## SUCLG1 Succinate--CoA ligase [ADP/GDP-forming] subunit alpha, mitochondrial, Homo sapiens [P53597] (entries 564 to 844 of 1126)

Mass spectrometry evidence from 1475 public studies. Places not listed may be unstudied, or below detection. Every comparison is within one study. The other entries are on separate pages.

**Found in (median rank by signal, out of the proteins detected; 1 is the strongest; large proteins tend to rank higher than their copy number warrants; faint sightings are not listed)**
  CD8+ T cells	no. 870 of 2400 (4 studies, 630 to 940)
  bronchial epithelial cells (Homo sapiens with Severe acute respiratory syndrome coronavirus 2)	no. 1300 of 5400 (1 study)
  intestinal epithelial cell monolayers	no. 1300 of 5500 (1 study)
  A-498 cells	no. 1300 of 5300 (2 studies, 1100 to 1500)
  SCaBER cells	no. 1300 of 5400 (1 study)
  urothelial tumoroids	no. 1100 of 3800 (1 study)
  AGS cells	no. 1300 of 5300 (3 studies, 1000 to 1600)
  LNCaP-abl cells	no. 780 of 1900 (1 study)
  DAOY cells	no. 1400 of 5900 (2 studies, 980 to 1800)
  trophectoderm-like cells	no. 1700 of 8600 (1 study)
  HLE-B3 cells	no. 1200 of 4600 (1 study)
  143B cells	no. 1200 of 4500 (1 study)
  internal thoracic artery endothelial cells	no. 1000 of 3000 (1 study)
  A549-hACE2 cells (Homo sapiens with Severe acute respiratory syndrome coronavirus 2)	no. 1500 of 6700 (1 study)
  bone marrow mesenchymal progenitor cells	no. 1100 of 3500 (1 study)
  T24 cells	no. 1200 of 4400 (4 studies, 810 to 1400)
  A375R cells	no. 1400 of 5600 (1 study)
  hTERT RPE-1 cells	no. 1500 of 7100 (3 studies, 930 to 1700)
  bone marrow stromal cells	no. 970 of 2800 (2 studies, 810 to 1100)
  foreskin fibroblasts	no. 1000 of 3000 (3 studies, 950 to 2200)
  osteoblasts	no. 1500 of 7100 (1 study)
  H1975 cells	no. 1000 of 3000 (1 study)
  iPSC-derived astrocytes (Homo sapiens with JC polyomavirus)	no. 1600 of 7600 (1 study)
  MOLT-4 cells	no. 1400 of 5600 (2 studies, 940 to 1800)
  endothelial cells	no. 1200 of 4300 (1 study)
  TEX cells	no. 1500 of 6800 (1 study)
  HFFF2 cells (Homo sapiens with Human betaherpesvirus 5)	no. 1500 of 6800 (1 study)
  HBEC3-KT cells	no. 1300 of 4600 (1 study)
  lymph node	no. 830 of 2000 (1 study)
  decidua	no. 810 of 1900 (1 study)
  H460 cells	no. 1300 of 4800 (2 studies, 710 to 1800)
  RPE1 cells	no. 1100 of 3800 (4 studies, 870 to 1500)
  SUM159PT cells	no. 1400 of 5600 (5 studies, 870 to 3700)
  HaCaT cells (Homo sapiens with Human alphaherpesvirus 1)	no. 1400 of 5800 (1 study)
  medulloblastoma	no. 1600 of 7700 (2 studies, 1000 to 2200)
  HepAD38 cells	no. 1200 of 4400 (1 study)
  OMM2.5 cells	no. 1100 of 3400 (1 study)
  MAST109 cells	no. 1700 of 8700 (1 study)
  UT-7 cells	no. 1400 of 5900 (1 study)
  femoral artery	no. 1100 of 3600 (1 study)
  lung tumor	no. 1300 of 4700 (5 studies, 940 to 2300)
  activated CD4+ T cells	no. 1100 of 3400 (1 study)
  PeTa cells	no. 1200 of 3700 (1 study)
  3D bone model	no. 1100 of 3300 (1 study)
  NCM460 cells	no. 700 of 1300 (1 study)
  umbilical vein endothelial cells	no. 1400 of 5400 (5 studies, 1100 to 2600)
  neural stem cell spheroids	no. 980 of 2600 (1 study)
  TT cells	no. 1700 of 8100 (1 study)
  HCT116 cells	no. 1400 of 5100 (34 studies, middle half 1000 to 1600)
  LS1034 cells	no. 1700 of 7900 (1 study)
  testis	no. 1200 of 3900 (2 studies)
  H292 cells	no. 790 of 1700 (1 study)
  KGN cells	no. 1200 of 4100 (3 studies, 860 to 2000)
  MKN cells	no. 910 of 2200 (1 study)
  monocyte-derived dendritic cells	no. 890 of 2100 (1 study)
  PNT1A cells	no. 1400 of 5300 (1 study)
  EBC-1 cells	no. 1400 of 5000 (2 studies, 900 to 1800)
  THP-1 cells (Homo sapiens with Mycobacterium marinum)	no. 1100 of 3100 (1 study)
  Mast97 cells	no. 1800 of 8700 (1 study)
  MRC-5 cells (Homo sapiens with Simian adenovirus Y25 with Severe acute respiratory syndrome coronavirus 2)	no. 1500 of 5900 (1 study)
  U2OS cells	no. 1300 of 4700 (19 studies, middle half 1100 to 1900)
  mammary xenograft tumor (Homo sapiens with Mus musculus)	no. 1800 of 8100 (1 study)
  HFF-1 cells	no. 1300 of 4700 (4 studies, 760 to 1600)
  frontal lobe	no. 1100 of 3000 (1 study)
  tonsil	no. 1200 of 3600 (2 studies, 1100 to 1200)
  A375 cells	no. 1500 of 6000 (13 studies, middle half 1100 to 1700)
  glioblastoma tumor	no. 1100 of 3100 (1 study)
  MDA-MB-231-LM2 cells	no. 1500 of 5600 (1 study)
  ERα-CALUX cells	no. 1400 of 4700 (1 study)
  RKO cells	no. 1500 of 5600 (8 studies, middle half 1300 to 2000)
  T cells	no. 1200 of 3700 (7 studies, 540 to 1300)
  Capan-2 cells	no. 970 of 2400 (3 studies, 650 to 1000)
  SK-N-BE(2)-C cells	no. 1400 of 4700 (1 study)
  MDA-MB-231 cells	no. 1300 of 4500 (35 studies, middle half 1200 to 1600)
  cardiac fibroblasts	no. 1300 of 3900 (1 study)
  SU.86.86 cells	no. 1800 of 7900 (1 study)
  OV81.2 cells	no. 1700 of 7200 (1 study)
  induced pluripotent stem cells	no. 1700 of 7300 (18 studies, middle half 1200 to 2700)
  iPSC-derived skeletal muscle cells	no. 690 of 1200 (1 study)
  neutrophils	no. 1100 of 2900 (5 studies, 740 to 2100)
  ARPE-19 cells	no. 1600 of 6600 (2 studies, 1000 to 2300)
  blood platelets	no. 1000 of 2600 (4 studies, 590 to 1200)
  iPSC-derived cardioids	no. 1400 of 4600 (1 study)
  bronchoalveolar lavage fluid	no. 1400 of 4600 (1 study)
  MKN45 cells	no. 1000 of 2400 (1 study)
  peripheral blood mononuclear cells	no. 1600 of 5900 (5 studies, 700 to 2200)
  H9 embryonic stem cells	no. 1400 of 4600 (1 study)
  SU-DIPGXIII cells	no. 1000 of 2600 (1 study)
  Hs 766T cells	no. 1000 of 2400 (2 studies, 900 to 1100)
  WaGa cells (Homo sapiens with Merkel cell polyomavirus)	no. 1300 of 4200 (1 study)
  EGI-1 cells	no. 1600 of 5800 (1 study)
  platelets	no. 1200 of 3300 (6 studies, 550 to 2100)
  bone marrow mesenchymal stem cells	no. 1300 of 4000 (3 studies, 570 to 2000)
  HGEK-16 gingival keratinocytes (Homo sapiens with Aggregatibacter aphrophilus)	no. 1200 of 3300 (1 study)
  1BR3-hTERT cells	no. 1800 of 7400 (1 study)
  fibroblasts	no. 1600 of 5700 (6 studies, 900 to 2000)
  dermal lymphatic endothelial cells	no. 1400 of 4600 (1 study)
  MKL-1 cells (Homo sapiens with Merkel cell polyomavirus)	no. 1300 of 3900 (1 study)
  thrombus	no. 1000 of 2300 (1 study)
  BPH1 cells	no. 820 of 1600 (1 study)
  NCI-H1650 cells	no. 1200 of 3300 (1 study)
  A1847 cells	no. 1400 of 4400 (1 study)
  OCI-AML3 cells	no. 1400 of 4300 (3 studies, 1100 to 1700)
  SCC61 cells	no. 1200 of 3300 (1 study)
  Patu-T cells	no. 1100 of 2800 (1 study)
  OCI cells	no. 1100 of 2900 (1 study)
  MCF7 and T47D cells	no. 1800 of 7400 (1 study)
  BT-549 cells	no. 1600 of 5900 (4 studies, 1400 to 2600)
  infrarenal aorta	no. 1000 of 2300 (1 study)
  OE33 cells	no. 1400 of 4600 (2 studies, 1300 to 1600)
  Expi293F cells	no. 1300 of 3400 (1 study)
  BeWo b30 cells	no. 1400 of 4000 (1 study)
  monocytes	no. 1200 of 2900 (4 studies, 720 to 1500)
  lung airway cells	no. 830 of 1500 (1 study)
  1321N1 cells	no. 2300 of 11000 (1 study)
  T-REx-293 cells	no. 1800 of 7100 (2 studies, 1600 to 2100)
  RPTEC/TERT1 cells	no. 1300 of 3300 (2 studies, 1200 to 1300)
  MNT-1 cells	no. 1700 of 5800 (2 studies, 890 to 2400)
  RT-112 cells	no. 1100 of 2600 (2 studies, 630 to 1600)
  pancreatic cancer cell lines	no. 1300 of 3500 (1 study)
  HPAF-II cells	no. 1400 of 3800 (2 studies, 1300 to 1400)
  semen	no. 930 of 1800 (1 study)
  HPAC cells	no. 1100 of 2400 (3 studies, 1000 to 1400)
  HGEK-16 gingival keratinocytes	no. 1200 of 3100 (1 study)
  honeycomb cyst airway	no. 1300 of 3500 (1 study)
  CFPAC-1 cells	no. 1000 of 2200 (2 studies, 950 to 1100)
  Huh1 cells	no. 1700 of 5900 (2 studies, 1200 to 2200)
  SUIT-2 cells	no. 1100 of 2300 (2 studies, 1000 to 1100)
  coronary artery smooth muscle cells	no. 1300 of 3600 (2 studies, 1200 to 1500)
  MDA-MB-468 cells	no. 1700 of 5600 (5 studies, 1000 to 2000)
  HGEK-16 gingival keratinocytes (Homo sapiens with Aggregatibacter aphrophilus with Aggregatibacter actinomycetemcomitans)	no. 1300 of 3300 (1 study)
  adipose-derived stem cells	no. 1300 of 3100 (1 study)
  HGEK-16 gingival keratinocytes (Homo sapiens with Aggregatibacter actinomycetemcomitans)	no. 1300 of 3300 (1 study)
  HD-MB03 cells	no. 1500 of 4300 (2 studies, 960 to 2000)
  NT2 cells	no. 1800 of 6100 (2 studies, 1500 to 2000)
  Tig120 fibroblasts	no. 1300 of 3500 (1 study)
  Panc 10.05 cells	no. 1700 of 5500 (1 study)
  SGBS preadipocytes	no. 1200 of 2600 (1 study)
  macrophages	no. 1400 of 3600 (2 studies, 950 to 1800)
  SQ20B cells	no. 1300 of 3200 (1 study)
  dental pulp stem cells	no. 1500 of 4400 (1 study)
  SaOS-2 cells	no. 1700 of 5400 (2 studies, 1200 to 2200)
  SUIT-2.028 cells	no. 970 of 1700 (1 study)
  RC-K8 cells	no. 2100 of 7800 (1 study)
  cancer-associated fibroblasts	no. 1900 of 6700 (2 studies, 1800 to 2000)
  adrenal medulla	no. 1200 of 2400 (1 study)
  Caki-2 cells	no. 1300 of 3300 (1 study)
  DU145 cells	no. 1900 of 6200 (2 studies, 1600 to 2100)
  A549 cells (Homo sapiens with Simian adenovirus Y25 with Severe acute respiratory syndrome coronavirus 2)	no. 1900 of 6400 (1 study)
  JJN-3 cells	no. 2200 of 8400 (1 study)
  WPMY-1 cells	no. 1300 of 3100 (1 study)
  BEAS-2B cells	no. 1700 of 5100 (2 studies, 910 to 2500)
  colon cancer cells	no. 1900 of 6100 (1 study)
  giant cell tumor of bone cells	no. 2000 of 7000 (1 study)
  meninges	no. 1200 of 2400 (1 study)
  KYSE-270 cells	no. 2200 of 8300 (1 study)
  NCI-H1568 cells	no. 2000 of 7200 (1 study)
  LN-18 cells	no. 1100 of 2300 (1 study)
  carotid atherosclerotic plaque	no. 1300 of 3000 (2 studies, 920 to 1700)
  RERF-LC-KJ cells	no. 1400 of 3300 (1 study)
  esophageal epithelium	no. 1200 of 2500 (1 study)
  ACHN cells	no. 1400 of 3400 (1 study)
  podocytes	no. 1200 of 2700 (2 studies, 1200 to 1300)
  Caki-1 cells	no. 1200 of 2300 (2 studies, 810 to 1500)
  JSQ-3 cells	no. 1400 of 3300 (1 study)
  iPSC-derived midbrain progenitor cells	no. 2000 of 6700 (1 study)
  H4 cells	no. 1700 of 5100 (1 study)
  SUP-T1 cells	no. 1300 of 2700 (2 studies, 1100 to 1400)
  NCI-H929 cells	no. 2200 of 8500 (1 study)
  meningioma	no. 1100 of 2100 (1 study)
  A673 cells	no. 1900 of 5900 (2 studies, 1700 to 2000)
  LN-229 cells	no. 1300 of 2900 (1 study)
  medulloblastoma tumor	no. 2300 of 8300 (1 study)
  tear fluid	no. 1200 of 2400 (3 studies, 1100 to 1300)
  MOLT-16 cells	no. 1400 of 3400 (1 study)
  blood neutrophils	no. 1500 of 3900 (8 studies, middle half 1300 to 1600)
  NCH82 cells	no. 1300 of 2600 (1 study)
  bile duct	no. 1700 of 4600 (1 study)
  LOUCY cells	no. 1500 of 3600 (1 study)
  myoblasts	no. 1300 of 2700 (2 studies, 1000 to 1600)
  WM-266-4 cells	no. 1300 of 2500 (1 study)
  LM2 cells	no. 2200 of 7400 (1 study)
  2102Ep cells	no. 1400 of 3200 (1 study)
  SeAx cells	no. 1500 of 3500 (1 study)
  T-ALL cells	no. 2200 of 7500 (1 study)
  BJ-5ta cells	no. 2100 of 6400 (1 study)
  stratum corneum	no. 1500 of 3500 (1 study)
  HFF-1 cells (Homo sapiens with Monkeypox virus)	no. 1400 of 3000 (1 study)
  teratoma	no. 1500 of 3400 (1 study)
  CCRF-CEM cells	no. 1600 of 3600 (1 study)
  diffuse intrinsic pontine glioma cells	no. 1300 of 2600 (1 study)
  myoblasts (Homo sapiens with Zika virus)	no. 1500 of 3300 (1 study)
  sputum	no. 1200 of 2200 (2 studies, 740 to 1700)
  UM-UC-3 cells	no. 1700 of 4100 (2 studies, 1300 to 2100)
  GAMG cells	no. 2200 of 7000 (2 studies, 960 to 3500)
  HSB-2 cells	no. 1500 of 3300 (1 study)
  RD cells (Homo sapiens with Enterovirus A71)	no. 1400 of 2600 (1 study)
  PEER cells	no. 1600 of 3400 (1 study)
  osteosarcoma cells	no. 2300 of 7100 (1 study)
  UMRC-2 cells	no. 1300 of 2400 (1 study)
  cortical neurons	no. 1300 of 2200 (1 study)
  circulating osteoprogenitor cells	no. 1400 of 2900 (1 study)
  BJ fibroblasts	no. 1400 of 2500 (1 study)
  H1688 cells	no. 1300 of 2200 (1 study)
  iPSC-derived podocytes	no. 1600 of 3400 (1 study)
  ECRF24 cells	no. 1600 of 3300 (1 study)
  ALL-SIL cells	no. 1600 of 3300 (1 study)
  MDA-MB-436 cells	no. 1100 of 1600 (1 study)
  pancreatic ductal adenocarcinoma xenograft (Homo sapiens with Mus musculus)	no. 1500 of 2800 (1 study)
  pleura	no. 2100 of 5500 (1 study)
  trophectoderm stem cells	no. 1500 of 3000 (1 study)
  hepatocyte-like cells	no. 1600 of 3300 (1 study)
  cartilage chondrocytes	no. 1600 of 3100 (1 study)
  H4 neuroglioma cells	no. 1700 of 3500 (1 study)
  melanoma tumor	no. 1500 of 2700 (1 study)
  gingival crevicular fluid (Homo sapiens with microbial community)	no. 1400 of 2500 (1 study)
  HPB-ALL cells	no. 1600 of 3200 (1 study)
  prostate tumor orthograft (Homo sapiens with Mus musculus)	no. 1500 of 3000 (1 study)
  carotid artery	no. 1300 of 2200 (1 study)
  B-ALL cells	no. 1200 of 1800 (1 study)
  BxPC-3 cells	no. 1700 of 3300 (3 studies, 1200 to 1700)
  kidney tubular epithelial cells	no. 2800 of 9200 (1 study)
  ovarian clear cell carcinoma cells	no. 2300 of 6100 (1 study)
  MRC-5 cells	no. 2000 of 4700 (2 studies, 1800 to 2200)
  luminal progenitor cells	no. 2200 of 5800 (1 study)
  oral squamous cell carcinoma	no. 2000 of 4600 (1 study)
  iPS cells	no. 2500 of 7100 (2 studies)
  P12-ICHIKAWA cells	no. 1700 of 3300 (1 study)
  stem cell-derived islets	no. 2100 of 4700 (1 study)
  Huh-7 Lunet cells	no. 1600 of 2700 (1 study)
  KBM-7 cells	no. 2600 of 7500 (1 study)
  CD34+ bone marrow cells	no. 1900 of 4100 (1 study)
  mitral valve	no. 1700 of 3000 (1 study)
  C1R cells	no. 1400 of 2200 (1 study)
  olfactory neuroepithelial cells	no. 1700 of 2900 (1 study)
  epidermis	no. 1400 of 2200 (2 studies, 1100 to 1800)
  HPDE cells	no. 1600 of 2500 (1 study)
  CHLA-266 cells	no. 1600 of 2700 (1 study)
  KARPAS-45 cells	no. 1800 of 3400 (1 study)
  GSC456 glioblastoma stem cells	no. 2600 of 7000 (1 study)
  TIG-3 cells	no. 2500 of 6700 (1 study)
  blood	no. 1800 of 3400 (1 study)
  low-density neutrophils	no. 1800 of 3200 (1 study)
  Kasumi-1 cells	no. 2100 of 4500 (3 studies, 730 to 2100)
  NALM-6 cells	no. 2900 of 8100 (1 study)
  fibroblastic foci	no. 1700 of 2700 (1 study)
  hepatic progenitor cells	no. 1900 of 3400 (1 study)
  ACH-3P cells	no. 1700 of 2600 (1 study)
  lymphoblastoid cells	no. 2000 of 3600 (2 studies, 1700 to 2200)
  urine	no. 1600 of 2300 (1 study)
  epithelial cells	no. 1800 of 2900 (1 study)
  NBL-S cells	no. 2100 of 3900 (1 study)
  bone marrow stromal stem cells	no. 2000 of 3700 (1 study)
  small airway	no. 1700 of 2600 (1 study)
  HCT-15 cells	no. 2600 of 5900 (2 studies, 1400 to 3900)
  NLF cells	no. 2100 of 3600 (1 study)
  COR-L24 cells	no. 3200 of 8500 (1 study)
  OCI-Ly1 cells	no. 3100 of 7900 (1 study)
  VL-17A cells	no. 2800 of 6100 (1 study)
  iPSC-derived cardiomyocyte differentiation culture	no. 2400 of 4400 (1 study)
  MFM223 and MDA-MB-231 cells	no. 3100 of 6900 (1 study)
  embryoid bodies	no. 3200 of 7200 (1 study)
  pancreatic stroma	no. 2900 of 5300 (1 study)
  hESC-derived organoids	no. 3600 of 7200 (1 study)
  stem cell-derived cerebral organoids	no. 3200 of 5600 (1 study)
  ChiPS4 cells	no. 2700 of 3900 (1 study)
  HFFF-TERT fibroblasts (Homo sapiens with human cytomegalovirus)	no. 3700 of 5800 (1 study)
  THP-1 macrophages (Homo sapiens with Vaccinia virus)	no. 4300 of 7200 (1 study)
  Flp-In T-REx 293 cells	no. 4900 of 8300 (1 study)

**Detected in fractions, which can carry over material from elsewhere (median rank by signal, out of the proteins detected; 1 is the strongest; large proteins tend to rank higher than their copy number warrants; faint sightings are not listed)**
  liver, mitochondria	no. 16 of 520 (1 study)
  PC-3 cells, extracellular vesicles	no. 60 of 3600 (1 study)
  cerebral cortex, sarkosyl-insoluble fraction	no. 60 of 1800 (1 study)
  HCT116 cells, mitochondria	no. 55 of 1000 (1 study)
  brain, sarkosyl-insoluble fraction	no. 94 of 2500 (1 study)
  LNCaP cells, extracellular vesicles	no. 120 of 3800 (1 study)
  MOLM-13 cells, mitochondria	no. 100 of 2100 (1 study)
  K562 cells, mitochondria	no. 140 of 3100 (1 study)
  angular gyrus, Sarkosyl-soluble fraction	no. 190 of 4000 (1 study)
  cerebral cortex, insoluble fraction	no. 110 of 1200 (1 study)
  spinal cord, synaptoneurosomes	no. 250 of 5500 (1 study)
  HD-MB03 cells, nucleus	no. 170 of 2200 (1 study)